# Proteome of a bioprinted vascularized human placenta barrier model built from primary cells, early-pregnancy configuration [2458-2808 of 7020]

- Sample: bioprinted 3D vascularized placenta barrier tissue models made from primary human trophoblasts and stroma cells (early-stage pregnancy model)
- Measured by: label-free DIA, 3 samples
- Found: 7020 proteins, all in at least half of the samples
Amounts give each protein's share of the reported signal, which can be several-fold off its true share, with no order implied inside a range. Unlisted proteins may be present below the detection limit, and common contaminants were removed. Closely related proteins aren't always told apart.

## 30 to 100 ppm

| Gene | Name |
| --- | --- |
| ABHD14B | Putative protein-lysine deacylase ABHD14B |
| ACOT1 | Acyl-coenzyme A thioesterase 1 |
| ACOT13 | Acyl-coenzyme A thioesterase 13 |
| ADAMTS4 | A disintegrin and metalloproteinase with thrombospondin motifs 4 |
| ADAMTSL4 | ADAMTS-like protein 4 |
| ADARB1 | Double-stranded RNA-specific editase 1 |
| AFAP1L2 | Actin filament-associated protein 1-like 2 |
| AFG2A | ATPase family gene 2 protein homolog A |
| AFG2B | ATPase family gene 2 protein homolog B |
| AIDA | Axin interactor, dorsalization-associated protein |
| ALG11 | GDP-Man:Man(3)GlcNAc(2)-PP-Dol alpha-1,2-mannosyltransferase |
| AMY1A | Alpha-amylase 1A |
| AP3M2 | AP-3 complex subunit mu-2 |
| APAF1 | Apoptotic protease-activating factor 1 |
| ARFGAP2 | ADP-ribosylation factor GTPase-activating protein 2 |
| ARHGAP29 | Rho GTPase-activating protein 29 |
| ARPC5L | Actin-related protein 2/3 complex subunit 5-like protein |
| ASCC2 | Activating signal cointegrator 1 complex subunit 2 |
| ATG16L1 | Autophagy-related protein 16-1 |
| ATG5 | Autophagy protein 5 |
| ATP6V1C2 | V-type proton ATPase subunit C 2 |
| B3GAT3 | Galactosylgalactosylxylosylprotein 3-beta-glucuronosyltransferase 3 |
| B4GALT1 | Beta-1,4-galactosyltransferase 1 |
| BAG5 | BAG family molecular chaperone regulator 5 |
| BCAM | Basal cell adhesion molecule |
| BCCIP | BRCA2 and CDKN1A-interacting protein |
| BCS1L | Mitochondrial chaperone BCS1 |
| BLTP2 | Bridge-like lipid transfer protein family member 2 |
| C11orf68 | UPF0696 protein C11orf68 |
| CA2 | Carbonic anhydrase 2 |
| CAMK2G | Calcium/calmodulin-dependent protein kinase type II subunit gamma |
| CAPRIN1 | Caprin-1 |
| CAPS | Calcyphosin |
| CASP6 | Caspase-6 |
| CAT | Catalase |
| CBL | E3 ubiquitin-protein ligase CBL |
| CDC16 | Cell division cycle protein 16 homolog |
| CDK6 | Cyclin-dependent kinase 6 |
| CDS2 | Phosphatidate cytidylyltransferase 2 |
| CERS2 | Ceramide synthase 2 |
| CFB | Complement factor B |
| CHM | Rab proteins geranylgeranyltransferase component A 1 |
| CLEC14A | C-type lectin domain family 14 member A |
| COG5 | Conserved oligomeric Golgi complex subunit 5 |
| COG6 | Conserved oligomeric Golgi complex subunit 6 |
| COL14A1 | Collagen alpha-1(XIV) chain |
| CPSF3 | Cleavage and polyadenylation specificity factor subunit 3 |
| CRK | Adapter molecule crk |
| CRYL1 | Lambda-crystallin homolog |
| CSNK2B | Casein kinase II subunit beta |
| CTBP2 | C-terminal-binding protein 2 |
| CTDSPL2 | CTD small phosphatase-like protein 2 |
| CYB5A | Cytochrome b5 |
| CYP20A1 | Cytochrome P450 20A1 |
| DBN1 | Drebrin |
| DDX18 | ATP-dependent RNA helicase DDX18 |
| DHCR24 | Delta(24)-sterol reductase |
| DHX30 | ATP-dependent RNA helicase DHX30 |
| DHX38 | Pre-mRNA-splicing factor ATP-dependent RNA helicase PRP16 |
| DICER1 | Endoribonuclease Dicer |
| DNAJC7 | DnaJ homolog subfamily C member 7 |
| DUSP3 | Dual specificity protein phosphatase 3 |
| EBI3 | Interleukin-27 subunit beta |
| EIF2AK4 | eIF-2-alpha kinase GCN2 |
| EIPR1 | EARP and GARP complex-interacting protein 1 |
| EMC3 | ER membrane protein complex subunit 3 |
| EMC4 | ER membrane protein complex subunit 4 |
| EPS15L1 | Epidermal growth factor receptor substrate 15-like 1 |
| ERG28 | Ergosterol biosynthetic protein 28 homolog |
| ERGIC2 | Endoplasmic reticulum-Golgi intermediate compartment protein 2 |
| EXOSC2 | Exosome complex component RRP4 |
| EXOSC7 | Exosome complex component RRP42 |
| FADS2 | Acyl-CoA 6-desaturase |
| FAF1 | FAS-associated factor 1 |
| FAM120B | Constitutive coactivator of peroxisome proliferator-activated receptor gamma |
| FAM50A | Protein FAM50A |
| FAM98B | Protein FAM98B |
| FAU | Ubiquitin-like FUBI-ribosomal protein eS30 fusion protein |
| FDFT1 | Squalene synthase |
| FKBP11 | Peptidyl-prolyl cis-trans isomerase FKBP11 |
| FKBP3 | Peptidyl-prolyl cis-trans isomerase FKBP3 |
| FTSJ3 | pre-rRNA 2'-O-ribose RNA methyltransferase FTSJ3 |
| FUT11 | GDP-fucose protein O-fucosyltransferase 4 |
| GATD3B | Putative glutamine amidotransferase-like class 1 domain-containing protein 3B, mitochondrial |
| GEMIN4 | Gem-associated protein 4 |
| GET4 | Golgi to ER traffic protein 4 homolog |
| GLMN | Glomulin |
| GLUL | Glutamine synthetase |
| GNL3 | Guanine nucleotide-binding protein-like 3 |
| GNPAT | Dihydroxyacetone phosphate acyltransferase |
| GOLGA7 | Golgin subfamily A member 7 |
| GOLPH3 | Golgi phosphoprotein 3 |
| GORASP2 | Golgi reassembly-stacking protein 2 |
| GPAT3 | Glycerol-3-phosphate acyltransferase 3 |
| GPRC5A | Retinoic acid-induced protein 3 |
| GPX7 | Glutathione peroxidase 7 |
| GTPBP1 | GTP-binding protein 1 |
| HACL1 | 2-hydroxyacyl-CoA lyase 1 |
| HADH | Hydroxyacyl-coenzyme A dehydrogenase, mitochondrial |
| HAT1 | Histone acetyltransferase type B catalytic subunit |
| HEATR5A | HEAT repeat-containing protein 5A |
| HHIP | Hedgehog-interacting protein |
| HMGCS1 | Hydroxymethylglutaryl-CoA synthase, cytoplasmic |
| HNRNPH3 | Heterogeneous nuclear ribonucleoprotein H3 |
| HPCAL1 | Hippocalcin-like protein 1 |
| HSD17B11 | Estradiol 17-beta-dehydrogenase 11 |
| HSPA13 | Heat shock 70 kDa protein 13 |
| IAH1 | Isoamyl acetate-hydrolyzing esterase 1 homolog |
| IER3IP1 | Immediate early response 3-interacting protein 1 |
| IGSF8 | Immunoglobulin superfamily member 8 |
| IL1RL1 | Interleukin-1 receptor-like 1 |
| ILKAP | Integrin-linked kinase-associated serine/threonine phosphatase 2C |
| IPO11 | Importin-11 |
| IRF3 | Interferon regulatory factor 3 |
| IVNS1ABP | Influenza virus NS1A-binding protein |
| JAGN1 | Protein jagunal homolog 1 |
| JAK1 | Tyrosine-protein kinase JAK1 |
| KIAA1217 | Sickle tail protein homolog |
| KIAA2013 | Uncharacterized protein KIAA2013 |
| L3HYPDH | Trans-3-hydroxy-L-proline dehydratase |
| LAMTOR1 | Ragulator complex protein LAMTOR1 |
| LAMTOR2 | Ragulator complex protein LAMTOR2 |
| LARP4B | La-related protein 4B |
| LCMT1 | Leucine carboxyl methyltransferase 1 |
| LRRC8A | Volume-regulated anion channel subunit LRRC8A |
| LUC7L3 | Luc7-like protein 3 |
| LYPD3 | Ly6/PLAUR domain-containing protein 3 |
| LYPLA2 | Acyl-protein thioesterase 2 |
| MAN1B1 | Endoplasmic reticulum mannosyl-oligosaccharide 1,2-alpha-mannosidase |
| MAP1A | Microtubule-associated protein 1A |
| MAP3K20 | Mitogen-activated protein kinase kinase kinase 20 |
| MAPKAPK2 | MAP kinase-activated protein kinase 2 |
| MCM5 | DNA replication licensing factor MCM5 |
| MCU | Calcium uniporter protein, mitochondrial |
| MINPP1 | Multiple inositol polyphosphate phosphatase 1 |
| MPP1 | 55 kDa erythrocyte membrane protein |
| MRPS27 | Small ribosomal subunit protein mS27 |
| MRPS9 | Small ribosomal subunit protein uS9m |
| MRS2 | Magnesium transporter MRS2 homolog, mitochondrial |
| MTMR6 | Phosphatidylinositol-3,5-bisphosphate 3-phosphatase MTMR6 |
| MTMR9 | Myotubularin-related protein 9 |
| MXRA8 | Matrix remodeling-associated protein 8 |
| NAA16 | N-alpha-acetyltransferase 16, NatA auxiliary subunit |
| NCAPD2 | Condensin complex subunit 1 |
| NCDN | Neurochondrin |
| NDUFAF3 | NADH dehydrogenase [ubiquinone] 1 alpha subcomplex assembly factor 3 |
| NDUFB5 | NADH dehydrogenase [ubiquinone] 1 beta subcomplex subunit 5, mitochondrial |
| NEDD4L | E3 ubiquitin-protein ligase NEDD4-like |
| NIPSNAP2 | Protein NipSnap homolog 2 |
| NME7 | Nucleoside diphosphate kinase homolog 7 |
| NRM | Nurim |
| NUBP2 | Cytosolic Fe-S cluster assembly factor NUBP2 |
| NUP107 | Nuclear pore complex protein Nup107 |
| NUP188 | Nucleoporin NUP188 |
| NUP214 | Nuclear pore complex protein Nup214 |
| NUP37 | Nucleoporin Nup37 |
| NUP43 | Nucleoporin Nup43 |
| NXF1 | Nuclear RNA export factor 1 |
| OCIAD2 | OCIA domain-containing protein 2 |
| OGT | UDP-N-acetylglucosamine--peptide N-acetylglucosaminyltransferase 110 kDa subunit |
| OPTN | Optineurin |
| OTULIN | Ubiquitin thioesterase otulin |
| OXCT1 | Succinyl-CoA:3-ketoacid coenzyme A transferase 1, mitochondrial |
| P0DOX5 | Immunoglobulin gamma-1 heavy chain |
| PACSIN3 | Protein kinase C and casein kinase substrate in neurons protein 3 |
| PAPPA | Pappalysin-1 |
| PBDC1 | Protein PBDC1 |
| PCCA | Propionyl-CoA carboxylase alpha chain, mitochondrial |
| PEDS1 | Plasmanylethanolamine desaturase 1 |
| PIK3C3 | Phosphatidylinositol 3-kinase catalytic subunit type 3 |
| PNN | Pinin |
| POGLUT1 | Protein O-glucosyltransferase 1 |
| POGLUT2 | Protein O-glucosyltransferase 2 |
| POLR1A | DNA-directed RNA polymerase I subunit RPA1 |
| POLR1C | DNA-directed RNA polymerases I and III subunit RPAC1 |
| POLR3A | DNA-directed RNA polymerase III subunit RPC1 |
| PPP1R21 | Protein phosphatase 1 regulatory subunit 21 |
| PPP4R3A | Serine/threonine-protein phosphatase 4 regulatory subunit 3A |
| PPP6R1 | Serine/threonine-protein phosphatase 6 regulatory subunit 1 |
| PRAF2 | PRA1 family protein 2 |
| PRKD2 | Serine/threonine-protein kinase D2 |
| PRPF31 | U4/U6 small nuclear ribonucleoprotein Prp31 |
| PRPF38A | Pre-mRNA-splicing factor 38A |
| PRPS1 | Ribose-phosphate pyrophosphokinase 1 |
| PSMG2 | Proteasome assembly chaperone 2 |
| PSMG3 | Proteasome assembly chaperone 3 |
| PTGFRN | Prostaglandin F2 receptor negative regulator |
| PTRH2 | Peptidyl-tRNA hydrolase 2, mitochondrial |
| PUDP | Pseudouridine-5'-phosphatase |
| RAB24 | Ras-related protein Rab-24 |
| RAB43 | Ras-related protein Rab-43 |
| RAB4A | Ras-related protein Rab-4A |
| RALGAPB | Ral GTPase-activating protein subunit beta |
| RANBP6 | Ran-binding protein 6 |
| RETREG3 | Reticulophagy regulator 3 |
| RFTN1 | Raftlin |
| RGPD5 | RANBP2-like and GRIP domain-containing protein 5/6 |
| RMDN3 | Regulator of microtubule dynamics protein 3 |
| RNF2 | E3 ubiquitin-protein ligase RING2 |
| RNMT | mRNA cap guanine-N(7) methyltransferase |
| RPA2 | Replication protein A 32 kDa subunit |
| RPAP3 | RNA polymerase II-associated protein 3 |
| RPP30 | Ribonuclease P protein subunit p30 |
| RRAS2 | Ras-related protein R-Ras2 |
| RTRAF | RNA transcription, translation and transport factor protein |
| SCD | Stearoyl-CoA desaturase |
| SDAD1 | Protein SDA1 homolog |
| SDC4 | Syndecan-4 |
| SDF4 | 45 kDa calcium-binding protein |
| SH3BP4 | SH3 domain-binding protein 4 |
| SIAE | Sialate O-acetylesterase |
| SIGLEC5 | Sialic acid-binding Ig-like lectin 5 |
| SLC22A11 | Solute carrier family 22 member 11 |
| SLC27A4 | Long-chain fatty acid transport protein 4 |
| SLC33A1 | Acetyl-coenzyme A transporter 1 |
| SMARCA5 | SWI/SNF-related matrix-associated actin-dependent regulator of chromatin subfamily A member 5 |
| SNTB2 | Beta-2-syntrophin |
| SNX12 | Sorting nexin-12 |
| SNX17 | Sorting nexin-17 |
| SNX8 | Sorting nexin-8 |
| SQLE | Squalene monooxygenase |
| ST13 | Hsc70-interacting protein |
| SUMO1 | Small ubiquitin-related modifier 1 |
| TANC1 | Protein TANC1 |
| TBC1D2B | TBC1 domain family member 2B |
| TBC1D5 | TBC1 domain family member 5 |
| TBCA | Tubulin-specific chaperone A |
| TDRD7 | Tudor domain-containing protein 7 |
| TGFB1 | Transforming growth factor beta-1 proprotein |
| TGOLN2 | Trans-Golgi network integral membrane protein 2 |
| THEM6 | Protein THEM6 |
| TIMMDC1 | Complex I assembly factor TIMMDC1, mitochondrial |
| TM9SF1 | Transmembrane 9 superfamily member 1 |
| TMEM245 | Transmembrane protein 245 |
| TMEM263 | Transmembrane protein 263 |
| TNC | Tenascin |
| TOP2B | DNA topoisomerase 2-beta |
| TP53I3 | Quinone oxidoreductase PIG3 |
| TRIP4 | Activating signal cointegrator 1 |
| TRIP6 | Thyroid receptor-interacting protein 6 |
| TTC19 | Tetratricopeptide repeat protein 19, mitochondrial |
| TTC38 | Tetratricopeptide repeat protein 38 |
| UAP1L1 | UDP-N-acetylhexosamine pyrophosphorylase-like protein 1 |
| UBASH3B | Ubiquitin-associated and SH3 domain-containing protein B |
| UBXN7 | UBX domain-containing protein 7 |
| UNC13D | Protein unc-13 homolog D |
| USP25 | Ubiquitin carboxyl-terminal hydrolase 25 |
| USP34 | Ubiquitin carboxyl-terminal hydrolase 34 |
| VPS50 | Syndetin |
| WAPL | Wings apart-like protein homolog |
| WASL | Actin nucleation-promoting factor WASL |
| WDFY1 | WD repeat and FYVE domain-containing protein 1 |
| WDR13 | WD repeat-containing protein 13 |
| WDR3 | WD repeat-containing protein 3 |
| YBX3 | Y-box-binding protein 3 |
| YES1 | Tyrosine-protein kinase Yes |
| ZFYVE16 | Zinc finger FYVE domain-containing protein 16 |

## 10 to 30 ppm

| Symbol | Description |
| --- | --- |
| AASS | Alpha-aminoadipic semialdehyde synthase, mitochondrial |
| ADI1 | Acireductone dioxygenase |
| AKAP9 | A-kinase anchor protein 9 |
| AKT1 | RAC-alpha serine/threonine-protein kinase |
| APLP2 | Amyloid beta precursor like protein 2 |
| AQR | RNA helicase aquarius |
| ARHGAP35 | Rho GTPase-activating protein 35 |
| ARHGEF5 | Rho guanine nucleotide exchange factor 5 |
| ASAH1 | Acid ceramidase |
| BCAP29 | B-cell receptor-associated protein 29 |
| BRCC3 | Lys-63-specific deubiquitinase BRCC36 |
| CAMK2D | Calcium/calmodulin-dependent protein kinase type II subunit delta |
| CCDC6 | Coiled-coil domain-containing protein 6 |
| CCZ1B | Vacuolar fusion protein CCZ1 homolog B |
| CFI | Complement factor I |
| CLPTM1L | Lipid scramblase CLPTM1L |
| CP | Ceruloplasmin |
| CPNE2 | Copine-2 |
| CTHRC1 | Collagen triple helix repeat-containing protein 1 |
| DDRGK1 | DDRGK domain-containing protein 1 |
| DHX36 | ATP-dependent DNA/RNA helicase DHX36 |
| DNAAF5 | Dynein axonemal assembly factor 5 |
| EOGT | EGF domain-specific O-linked N-acetylglucosamine transferase |
| FUCA1 | Tissue alpha-L-fucosidase |
| HAGH | Hydroxyacylglutathione hydrolase, mitochondrial |
| HNRNPLL | Heterogeneous nuclear ribonucleoprotein L-like |
| IFIT5 | Interferon-induced protein with tetratricopeptide repeats 5 |
| INHBA | Inhibin beta A chain |
| INSR | Insulin receptor |
| ITPA | Inosine triphosphate pyrophosphatase |
| KIAA0319L | Dyslexia-associated protein KIAA0319-like protein |
| LMCD1 | LIM and cysteine-rich domains protein 1 |
| LMF2 | Lipase maturation factor 2 |
| MAP7D1 | MAP7 domain-containing protein 1 |
| MAVS | Mitochondrial antiviral-signaling protein |
| MCUR1 | Mitochondrial calcium uniporter regulator 1 |
| MGST2 | Microsomal glutathione S-transferase 2 |
| MPRIP | Myosin phosphatase Rho-interacting protein |
| MROH1 | Maestro heat-like repeat-containing protein family member 1 |
| NAA10 | N-alpha-acetyltransferase 10 |
| NDUFS7 | NADH dehydrogenase [ubiquinone] iron-sulfur protein 7, mitochondrial |
| NEDD4 | E3 ubiquitin-protein ligase NEDD4 |
| NUDCD3 | NudC domain-containing protein 3 |
| OSBPL11 | Oxysterol-binding protein-related protein 11 |
| OVCA2 | Esterase OVCA2 |
| PAFAH1B2 | Platelet-activating factor acetylhydrolase IB subunit alpha2 |
| PARVB | Beta-parvin |
| PDCD10 | Programmed cell death protein 10 |
| PEA15 | Astrocytic phosphoprotein PEA-15 |
| PLSCR1 | Phospholipid scramblase 1 |
| POTEF | POTE ankyrin domain family member F |
| PPFIA1 | Liprin-alpha-1 |
| PPP2R3A | Serine/threonine-protein phosphatase 2A regulatory subunit B'' subunit alpha |
| PPP3CC | Serine/threonine-protein phosphatase 2B catalytic subunit gamma isoform |
| PRPF40A | Pre-mRNA-processing factor 40 homolog A |
| PSMB8 | Proteasome subunit beta type-8 |
| PTGIS | Prostacyclin synthase |
| PYCR2 | Pyrroline-5-carboxylate reductase 2 |
| RAB32 | Ras-related protein Rab-32 |
| RBM4 | RNA-binding protein 4 |
| RBM8A | RNA-binding protein 8A |
| RECQL5 | ATP-dependent DNA helicase Q5 |
| RHOT2 | Mitochondrial Rho GTPase 2 |
| RUSF1 | RUS family member 1 |
| S100A16 | Protein S100-A16 |
| SCRN2 | Secernin-2 |
| SDHC | Succinate dehydrogenase cytochrome b560 subunit, mitochondrial |
| SHMT1 | Serine hydroxymethyltransferase, cytosolic |
| SLFN5 | Schlafen family member 5 |
| SSH3 | Protein phosphatase Slingshot homolog 3 |
| SYNJ1 | Synaptojanin-1 |
| TAB1 | TGF-beta-activated kinase 1 and MAP3K7-binding protein 1 |
| TATDN1 | Deoxyribonuclease TATDN1 |
| TBC1D17 | TBC1 domain family member 17 |
| TBC1D8B | TBC1 domain family member 8B |
| TELO2 | Telomere length regulation protein TEL2 homolog |
| TMT1A | Thiol S-methyltransferase TMT1A |
| TOP3A | DNA topoisomerase 3-alpha |
| TRADD | Tumor necrosis factor receptor type 1-associated DEATH domain protein |
| TRAPPC12 | Trafficking protein particle complex subunit 12 |
| TTC27 | Tetratricopeptide repeat protein 27 |
| TXNRD2 | Thioredoxin reductase 2, mitochondrial |
| UBE2H | Ubiquitin-conjugating enzyme E2 H |
| UBE2J1 | Ubiquitin-conjugating enzyme E2 J1 |
| VIPAS39 | Spermatogenesis-defective protein 39 homolog |
| VLDLR | Very low-density lipoprotein receptor |
| VMP1 | Vacuole membrane protein 1 |
| VPS26B | Vacuolar protein sorting-associated protein 26B |
| VPS26C | Vacuolar protein sorting-associated protein 26C |
| VPS4A | Vacuolar protein sorting-associated protein 4A |
| WDR26 | WD repeat-containing protein 26 |
| YARS2 | Tyrosine--tRNA ligase, mitochondrial |
| ZC3H18 | Zinc finger CCCH domain-containing protein 18 |
| ZNF622 | Cytoplasmic 60S subunit biogenesis factor ZNF622 |